# Adi1 (Acireductone dioxygenase) in Drosophila melanogaster

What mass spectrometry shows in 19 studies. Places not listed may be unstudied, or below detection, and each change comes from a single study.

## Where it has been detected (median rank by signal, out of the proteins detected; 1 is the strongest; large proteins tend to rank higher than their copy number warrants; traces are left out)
- larva — rank 760 of 5100 (2 studies, 670 to 860)
- prepupa — rank 980 of 6900 (1 study)
- S2R+ cells — rank 1100 of 4200 (1 study)
- preblastoderm embryo extract — rank 820 of 2500 (1 study)
- whole body — rank 1200 of 4900 (2 studies, 1000 to 1300)
- midgut — rank 740 of 1400 (3 studies, 560 to 1300)
- S2 cells (Drosophila melanogaster with Cricket paralysis virus) — rank 740 of 1400 (1 study)
- testis — rank 1500 of 5700 (1 study)
- male accessory gland — rank 820 of 1600 (1 study)
- S2 cells — rank 800 of 1400 (1 study)
- head — rank 1700 of 5300 (3 studies, 1100 to 2100)
- embryo — rank 990 of 1600 (1 study)
- flight muscle — rank 1500 of 2200 (1 study)

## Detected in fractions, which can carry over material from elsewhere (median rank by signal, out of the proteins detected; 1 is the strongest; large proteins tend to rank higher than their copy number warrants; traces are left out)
- L2-4 cells, cytoplasm — rank 560 of 3300 (1 study)

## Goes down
- dissected guts of adult male Drosophila melanogaster; P. entomophila infection (16 h) vs uninfected: 1.6-fold (n=5)

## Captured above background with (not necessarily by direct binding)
- NeutrAvidin pull-downs of biotinylated proteins from fat body of Drosophila melanogaster larvae 6 h after wing imaginal disc ablation; cytosolic V5-TurboID vs lacZ without TurboID: 39-fold (n=3)
- NeutrAvidin pull-downs of biotinylated proteins from fat body of Drosophila melanogaster larvae 0 h after wing imaginal disc ablation; cytosolic V5-TurboID vs lacZ without TurboID: 16-fold (n=3)
- NeutrAvidin pull-downs of biotinylated proteins from fat body of non-ablated Drosophila melanogaster larvae, sampled at the 0 h time point; cytosolic V5-TurboID vs lacZ without TurboID: quantified only in cytosolic V5-TurboID (n=3)